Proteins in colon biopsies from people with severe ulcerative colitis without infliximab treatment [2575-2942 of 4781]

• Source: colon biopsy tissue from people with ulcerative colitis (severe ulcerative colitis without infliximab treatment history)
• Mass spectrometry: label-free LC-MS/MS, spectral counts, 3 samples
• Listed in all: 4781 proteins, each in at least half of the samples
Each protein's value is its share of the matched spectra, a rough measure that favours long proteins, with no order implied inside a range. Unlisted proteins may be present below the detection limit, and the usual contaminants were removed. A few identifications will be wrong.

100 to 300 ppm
Symbol,Protein
ARID1A,AT-rich interactive domain-containing protein 1A
ATP2A3,Sarcoplasmic/endoplasmic reticulum calcium ATPase 3
CRISPLD2,Cysteine-rich secretory protein LCCL domain-containing 2
EIF2B1,Translation initiation factor eIF2B subunit alpha
GALK2,N-acetylgalactosamine kinase
GNB4,Guanine nucleotide-binding protein subunit beta-4
IGHV3-72,Immunoglobulin heavy variable 3-72
LIPA,Lysosomal acid lipase/cholesteryl ester hydrolase
LXN,Latexin
NSDHL,"Sterol-4-alpha-carboxylate 3-dehydrogenase, decarboxylating"
PPIP5K2,Inositol hexakisphosphate and diphosphoinositol-pentakisphosphate kinase 2
PPP1R11,E3 ubiquitin-protein ligase PPP1R11
PTMS,Parathymosin
RAB4B,Ras-related protein Rab-4B
RASAL3,RAS protein activator like-3
SEC11C,Signal peptidase complex catalytic subunit SEC11C
SMC1A,Structural maintenance of chromosomes protein 1A
SPCS3,Signal peptidase complex subunit 3
SRPRB,Signal recognition particle receptor subunit beta
TIMM10,Mitochondrial import inner membrane translocase subunit Tim10
TIMP2,Metalloproteinase inhibitor 2
TMEM43,Transmembrane protein 43
TTN,Titin
TUBB2A,Tubulin beta-2A chain

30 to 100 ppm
Symbol,Name
AAMDC,Mth938 domain-containing protein
ABCC4,ATP-binding cassette sub-family C member 4
ABRAXAS2,BRISC complex subunit Abraxas 2
ACP3,Prostatic acid phosphatase
ACYP1,Acylphosphatase-1
ADGRG3,Adhesion G protein-coupled receptor G3
ADO,2-aminoethanethiol dioxygenase
ADPGK,ADP-dependent glucokinase
ADRM1,Proteasomal ubiquitin receptor ADRM1
AIMP2,Aminoacyl tRNA synthase complex-interacting multifunctional protein 2
AKT2,RAC-beta serine/threonine-protein kinase
ALG5,Dolichyl-phosphate beta-glucosyltransferase
ALOX5AP,Arachidonate 5-lipoxygenase-activating protein
ANKRD13A,Ankyrin repeat domain-containing protein 13A
ANKS1A,Ankyrin repeat and SAM domain-containing protein 1A
AP2S1,AP-2 complex subunit sigma
AP3S1,AP-3 complex subunit sigma-1
API5,Apoptosis inhibitor 5
APOC3,Apolipoprotein C-III
APPL2,DCC-interacting protein 13-beta
ARF1,ADP-ribosylation factor 1
ASRGL1,Isoaspartyl peptidase/L-asparaginase
ATM,Serine-protein kinase ATM
ATP2B1,Plasma membrane calcium-transporting ATPase 1
ATP5F1D,"ATP synthase F(1) complex subunit delta, mitochondrial"
ATP5F1EP2,"ATP synthase subunit epsilon-like protein, mitochondrial"
ATP5PF,"ATP synthase peripheral stalk subunit F6, mitochondrial"
ATRN,Attractin
BCAR1,Breast cancer anti-estrogen resistance protein 1
BCL2L13,Bcl-2-like protein 13
BCLAF1,Bcl-2-associated transcription factor 1
BLMH,Bleomycin hydrolase
BTF3L4,Transcription factor BTF3 homolog 4
C1orf198,Uncharacterized protein C1orf198
C1orf50,Uncharacterized protein C1orf50
C4B,Complement C4-B
C4BPB,C4b-binding protein beta chain
C8orf82,UPF0598 protein C8orf82
CA12,Carbonic anhydrase 12
CAPN5,Calpain-5
CASP6,Caspase-6
CBL,E3 ubiquitin-protein ligase CBL
CC2D1B,Coiled-coil and C2 domain-containing protein 1B
CCDC86,Coiled-coil domain-containing protein 86
CD2BP2,CD2 antigen cytoplasmic tail-binding protein 2
CD46,Membrane cofactor protein
CDC42BPB,Serine/threonine-protein kinase MRCK beta
CDCP1,CUB domain-containing protein 1
CDK11B,Cyclin-dependent kinase 11B
CEACAM6,Cell adhesion molecule CEACAM6
CES3,Carboxylesterase 3
CFL2,Cofilin-2
CHAMP1,Chromosome alignment-maintaining phosphoprotein 1
CHID1,Chitinase domain-containing protein 1
CIRBP,Cold-inducible RNA-binding protein
CLPP,"ATP-dependent Clp protease proteolytic subunit, mitochondrial"
CMAS,N-acylneuraminate cytidylyltransferase
CNOT2,CCR4-NOT transcription complex subunit 2
CNPY4,Protein canopy homolog 4
CNRIP1,CB1 cannabinoid receptor-interacting protein 1
COG2,Conserved oligomeric Golgi complex subunit 2
COL4A1,Collagen alpha-1(IV) chain
COPS2,COP9 signalosome complex subunit 2
COQ5,"2-methoxy-6-polyprenyl-1,4-benzoquinol methylase, mitochondrial"
COX19,Cytochrome c oxidase assembly protein COX19
COX6A1,"Cytochrome c oxidase subunit 6A1, mitochondrial"
CPPED1,Serine/threonine-protein phosphatase CPPED1
CREG1,Protein CREG1
CRYBG1,Beta/gamma crystallin domain-containing protein 1
CRYBG3,Very large A-kinase anchor protein
CRYZL1,Quinone oxidoreductase-like protein 1
CSNK1A1,Casein kinase I isoform alpha
CSNK2A2,Casein kinase II subunit alpha'
CSNK2B,Casein kinase II subunit beta
CST3,Cystatin-C
CTDP1,RNA polymerase II subunit A C-terminal domain phosphatase
CTSE,Cathepsin E
CUTA,Protein CutA
CWF19L1,CWF19-like protein 1
CYB5B,Cytochrome b5 type B
CYFIP2,Cytoplasmic FMR1-interacting protein 2
CYTH1,Cytohesin-1
DAP,Death-associated protein 1
DDX42,ATP-dependent RNA helicase DDX42
DENR,Density-regulated protein
DGKA,Diacylglycerol kinase alpha
DLG3,Disks large homolog 3
DNAJB2,DnaJ homolog subfamily B member 2
DNAJC1,DnaJ homolog subfamily C member 1
DOCK10,Dedicator of cytokinesis protein 10
DPF2,Zinc finger protein ubi-d4
DUSP3,Dual specificity protein phosphatase 3
EFL1,Elongation factor-like GTPase 1
EGLN1,Egl nine homolog 1
EIF3J,Eukaryotic translation initiation factor 3 subunit J
ELOB,Elongin-B
EPB42,Protein 4.2
EPS8,Epidermal growth factor receptor kinase substrate 8
EPS8L1,Epidermal growth factor receptor kinase substrate 8-like protein 1
EXOC3,Exocyst complex component 3
EXOC7,Exocyst complex component 7
EXOSC4,Exosome complex component RRP41
FABP2,"Fatty acid-binding protein, intestinal"
FARP1,"FERM, ARHGEF and pleckstrin domain-containing protein 1"
FCER1G,High affinity immunoglobulin epsilon receptor subunit gamma
FDPS,Farnesyl pyrophosphate synthase
FES,Tyrosine-protein kinase Fes/Fps
FHIP2A,FHF complex subunit HOOK interacting protein 2A
FUCA2,Plasma alpha-L-fucosidase
FXN,"Frataxin, mitochondrial"
GALNT2,Polypeptide N-acetylgalactosaminyltransferase 2
GALNT5,Polypeptide N-acetylgalactosaminyltransferase 5
GATAD2A,Transcriptional repressor p66-alpha
GCDH,"Glutaryl-CoA dehydrogenase, mitochondrial"
GCLM,Glutamate--cysteine ligase regulatory subunit
GGT1,Glutathione hydrolase 1 proenzyme
GNA11,Guanine nucleotide-binding protein subunit alpha-11
GNAI3,Guanine nucleotide-binding protein G(i) subunit alpha-3
GNL1,Guanine nucleotide-binding protein-like 1
GPS1,COP9 signalosome complex subunit 1
GSDMB,Gasdermin-B
GTF2F1,General transcription factor IIF subunit 1
GUCY1B1,Guanylate cyclase soluble subunit beta-1
H2AZ1,Histone H2A.Z
HABP2,Factor VII-activating protease
HBS1L,HBS1-like protein
HECTD1,E3 ubiquitin-protein ligase HECTD1
HECTD3,E3 ubiquitin-protein ligase HECTD3
HIKESHI,Protein Hikeshi
HLA-DQB1,"HLA class II histocompatibility antigen, DQ beta 1 chain"
HLA-E,"HLA class I histocompatibility antigen, alpha chain E"
HM13,Signal peptide peptidase
HMGCS2,"Hydroxymethylglutaryl-CoA synthase, mitochondrial"
HPR,Haptoglobin-related protein
HPSE,Heparanase
HSD17B12,Very-long-chain 3-oxoacyl-CoA reductase
HSF1,Heat shock factor protein 1
HSPB8,Heat shock protein beta-8
HYI,Putative hydroxypyruvate isomerase
IFI30,Gamma-interferon-inducible lysosomal thiol reductase
IFIT3,Interferon-induced protein with tetratricopeptide repeats 3
IGHG4,Immunoglobulin heavy constant gamma 4
IGHV3-30-5,Immunoglobulin heavy variable 3-30-5
IGHV3-49,Immunoglobulin heavy variable 3-49
IGHV5-10-1,Immunoglobulin heavy variable 5-10-1
IGKV4-1,Immunoglobulin kappa variable 4-1
IGSF8,Immunoglobulin superfamily member 8
INF2,Inverted formin-2
INPPL1,"Phosphatidylinositol 3,4,5-trisphosphate 5-phosphatase 2"
IPO4,Importin-4
IRF3,Interferon regulatory factor 3
ISLR,Immunoglobulin superfamily containing leucine-rich repeat protein
ITGA3,Integrin alpha-3
ITGB5,Integrin beta-5
IVD,"Isovaleryl-CoA dehydrogenase, mitochondrial"
LAMB3,Laminin subunit beta-3
LBP,Lipopolysaccharide-binding protein
LCMT1,Leucine carboxyl methyltransferase 1
LEFTY1,Left-right determination factor 1
LGALS9,Galectin-9
LGALSL,Galectin-related protein
LILRA2,Leukocyte immunoglobulin-like receptor subfamily A member 2
LILRB2,Leukocyte immunoglobulin-like receptor subfamily B member 2
LMOD1,Leiomodin-1
LRRC20,Leucine-rich repeat-containing protein 20
LSM2,U6 snRNA-associated Sm-like protein LSm2
LSM8,U6 snRNA-associated Sm-like protein LSm8
LYPLAL1,Lysophospholipase-like protein 1
LYSMD2,LysM and putative peptidoglycan-binding domain-containing protein 2
LYVE1,Lymphatic vessel endothelial hyaluronic acid receptor 1
LZTFL1,Leucine zipper transcription factor-like protein 1
M6PR,Cation-dependent mannose-6-phosphate receptor
MAP1A,Microtubule-associated protein 1A
MAP2K1,Dual specificity mitogen-activated protein kinase kinase 1
MAP6,Microtubule-associated protein 6
MAPT,Microtubule-associated protein tau
MAX,Protein max
MCEE,"Methylmalonyl-CoA epimerase, mitochondrial"
MCMBP,Mini-chromosome maintenance complex-binding protein
MECP2,Methyl-CpG-binding protein 2
MECR,"Enoyl-[acyl-carrier-protein] reductase, mitochondrial"
METAP2,Methionine aminopeptidase 2
MGLL,Monoglyceride lipase
MGMT,Methylated-DNA--protein-cysteine methyltransferase
MLEC,Malectin
MMP3,Stromelysin-1
MOGS,Mannosyl-oligosaccharide glucosidase
MON2,Protein MON2 homolog
MRPL18,Large ribosomal subunit protein uL18m
MRPL3,Large ribosomal subunit protein uL3m
MRPL37,Large ribosomal subunit protein mL37
MRPL38,Large ribosomal subunit protein mL38
MRPL46,Large ribosomal subunit protein mL46
MRPS18B,Small ribosomal subunit protein mS40
MRPS25,Small ribosomal subunit protein mS25
MRPS6,Small ribosomal subunit protein bS6m
MSI2,RNA-binding protein Musashi homolog 2
MSTO1,Protein misato homolog 1
MTM1,Myotubularin
MTOR,Serine/threonine-protein kinase mTOR
MYO1A,Unconventional myosin-Ia
MYO5A,Unconventional myosin-Va
NAGLU,Alpha-N-acetylglucosaminidase
NCK2,Cytoplasmic protein NCK2
NCOR1,Nuclear receptor corepressor 1
NDRG3,Protein NDRG3
NDUFA3,NADH dehydrogenase [ubiquinone] 1 alpha subcomplex subunit 3
NDUFA4,Cytochrome c oxidase subunit NDUFA4
NDUFB1,NADH dehydrogenase [ubiquinone] 1 beta subcomplex subunit 1
NDUFB4,NADH dehydrogenase [ubiquinone] 1 beta subcomplex subunit 4
NDUFS4,"NADH dehydrogenase [ubiquinone] iron-sulfur protein 4, mitochondrial"
NDUFS8,"NADH dehydrogenase [ubiquinone] iron-sulfur protein 8, mitochondrial"
NECTIN2,Nectin-2
NEDD8,Ubiquitin-like protein NEDD8
NFATC2,"Nuclear factor of activated T-cells, cytoplasmic 2"
NFU1,"NFU1 iron-sulfur cluster scaffold homolog, mitochondrial"
NHSL3,NHS-like protein 3
NOP58,Nucleolar protein 58
NOVA2,RNA-binding protein Nova-2
NQO2,Ribosyldihydronicotinamide dehydrogenase [quinone]
NRBP1,Nuclear receptor-binding protein
NT5DC1,5'-nucleotidase domain-containing protein 1
NUBP2,Cytosolic Fe-S cluster assembly factor NUBP2
NUDT4,Diphosphoinositol polyphosphate phosphohydrolase 2
NUP58,Nucleoporin p58/p45
OCIAD2,OCIA domain-containing protein 2
OLFML1,Olfactomedin-like protein 1
OTUD6B,Deubiquitinase OTUD6B
PABPN1,Polyadenylate-binding protein 2
PARP10,Protein mono-ADP-ribosyltransferase PARP10
PCNP,PEST proteolytic signal-containing nuclear protein
PDCD10,Programmed cell death protein 10
PDE12,"2',5'-phosphodiesterase 12"
PDF,"Peptide deformylase, mitochondrial"
PDLIM7,PDZ and LIM domain protein 7
PEF1,Peflin
PELO,Protein pelota homolog
PEX14,Peroxisomal membrane protein PEX14
PEX19,Peroxisomal biogenesis factor 19
PHACTR4,Phosphatase and actin regulator 4
PHAX,Phosphorylated adapter RNA export protein
PKN1,Serine/threonine-protein kinase N1
PLIN2,Perilipin-2
PLSCR1,Phospholipid scramblase 1
PLTP,Phospholipid transfer protein
PLXNC1,Plexin-C1
POFUT1,GDP-fucose protein O-fucosyltransferase 1
POLR1C,DNA-directed RNA polymerases I and III subunit RPAC1
PPIC,Peptidyl-prolyl cis-trans isomerase C
PPIL1,Peptidyl-prolyl cis-trans isomerase-like 1
PPP1R1B,Protein phosphatase 1 regulatory subunit 1B
PPP4R2,Serine/threonine-protein phosphatase 4 regulatory subunit 2
PRKAA1,5'-AMP-activated protein kinase catalytic subunit alpha-1
PRPF4,U4/U6 small nuclear ribonucleoprotein Prp4
PSIP1,PC4 and SFRS1-interacting protein
PSMD7,26S proteasome non-ATPase regulatory subunit 7
PTGES2,Prostaglandin E synthase 2
PTGS1,Prostaglandin G/H synthase 1
PTRH2,"Peptidyl-tRNA hydrolase 2, mitochondrial"
PUDP,Pseudouridine-5'-phosphatase
PVR,Poliovirus receptor
PYCR3,Pyrroline-5-carboxylate reductase 3
QNG1,Queuosine 5'-phosphate N-glycosylase/hydrolase
RAB13,Ras-related protein Rab-13
RAB25,Ras-related protein Rab-25
RAB8B,Ras-related protein Rab-8B
RAD21,Double-strand-break repair protein rad21 homolog
RAD23A,UV excision repair protein RAD23 homolog A
RAP1GAP2,Rap1 GTPase-activating protein 2
RBMXL1,"RNA binding motif protein, X-linked-like-1"
RCN2,Reticulocalbin-2
REEP5,Receptor expression-enhancing protein 5
RNF114,E3 ubiquitin-protein ligase RNF114
RPA2,Replication protein A 32 kDa subunit
RPE,Ribulose-phosphate 3-epimerase
RPL18,Large ribosomal subunit protein eL18
RPL22,Large ribosomal subunit protein eL22
RPL26,Large ribosomal subunit protein uL24
RPL28,Large ribosomal subunit protein eL28
RPS17,Small ribosomal subunit protein eS17
RRAGC,Ras-related GTP-binding protein C
S100A13,Protein S100-A13
SACM1L,Phosphatidylinositol-3-phosphatase SAC1
SAMSN1,SAM domain-containing protein SAMSN-1
SASH3,SAM and SH3 domain-containing protein 3
SBSPON,Somatomedin-B and thrombospondin type-1 domain-containing protein
SCRN1,Secernin-1
SEC61B,Protein transport protein Sec61 subunit beta
SEL1L,Protein sel-1 homolog 1
SFXN3,Sideroflexin-3
SIGLEC1,Sialoadhesin
SLC26A3,Chloride anion exchanger
SLTM,SAFB-like transcription modulator
SNTB1,Beta-1-syntrophin
SNW1,SNW domain-containing protein 1
SNX18,Sorting nexin-18
SPATS2L,SPATS2-like protein
SPINK1,Serine protease inhibitor Kazal-type 1
SSR1,Translocon-associated protein subunit alpha
SSR4,Translocon-associated protein subunit delta
STAM,Signal transducing adapter molecule 1
STBD1,Starch-binding domain-containing protein 1
STX4,Syntaxin-4
SULT1A1,Sulfotransferase 1A1
SUMO1,Small ubiquitin-related modifier 1
SVIL,Supervillin
TAB1,TGF-beta-activated kinase 1 and MAP3K7-binding protein 1
TAX1BP3,Tax1-binding protein 3
TBC1D2,TBC1 domain family member 2A
TBCEL,Tubulin-specific chaperone cofactor E-like protein
TBL1XR1,F-box-like/WD repeat-containing protein TBL1XR1
TBL2,Transducin beta-like protein 2
TIMM13,Mitochondrial import inner membrane translocase subunit Tim13
TLE5,TLE family member 5
TM9SF2,Transmembrane 9 superfamily member 2
TMX1,Thioredoxin-related transmembrane protein 1
TMX3,Protein disulfide-isomerase TMX3
TOMM22,Mitochondrial import receptor subunit TOM22 homolog
TOMM34,Mitochondrial import receptor subunit TOM34
TPK1,Thiamine pyrophosphokinase 1
TPM2,Tropomyosin beta chain
TRAM1,Translocating chain-associated membrane protein 1
TRMT10C,tRNA methyltransferase 10 homolog C
TRMT112,Multifunctional methyltransferase subunit TRM112-like protein
TXN2,"Thioredoxin, mitochondrial"
TXNRD2,"Thioredoxin reductase 2, mitochondrial"
UACA,Uveal autoantigen with coiled-coil domains and ankyrin repeats
UBE2G1,Ubiquitin-conjugating enzyme E2 G1
UBP1,Upstream-binding protein 1
USH1C,Harmonin
USP24,Ubiquitin carboxyl-terminal hydrolase 24
USP4,Ubiquitin carboxyl-terminal hydrolase 4
VAPB,Vesicle-associated membrane protein-associated protein B/C
VASN,Vasorin
VILL,Villin-like protein
VPS18,Vacuolar protein sorting-associated protein 18 homolog
VPS26C,Vacuolar protein sorting-associated protein 26C
VPS28,Vacuolar protein sorting-associated protein 28 homolog
VSIR,V-type immunoglobulin domain-containing suppressor of T-cell activation
WDR33,pre-mRNA 3' end processing protein WDR33
WDR82,WD repeat-containing protein 82
XIAP,E3 ubiquitin-protein ligase XIAP
YBX3,Y-box-binding protein 3
ZNF207,BUB3-interacting and GLEBS motif-containing protein ZNF207